**Zea mays LOC100280540 (Actin-2)**

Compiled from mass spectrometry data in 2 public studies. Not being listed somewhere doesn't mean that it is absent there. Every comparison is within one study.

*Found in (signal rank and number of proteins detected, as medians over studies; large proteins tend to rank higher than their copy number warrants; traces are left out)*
  root (Zea mays with Herbaspirillum seropedicae) | rank 73 of 1000 (1 study)
  callus | rank 160 of 1400 (1 study)
  embryo | rank 180 of 1700 (1 study)

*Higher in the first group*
  callus induced from mature embryo (one month) vs mature embryo, in callus induced in culture from mature zygotic embryos of maize Tuxpeño VS-535 vs mature zygotic embryos of maize Tuxpeño VS-535: 2.4× (n=3)

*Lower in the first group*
  mature embryo vs immature embryo, in mature zygotic embryos of maize Tuxpeño VS-535 vs immature zygotic embryos of maize Tuxpeño VS-535: 1.6× (n=3)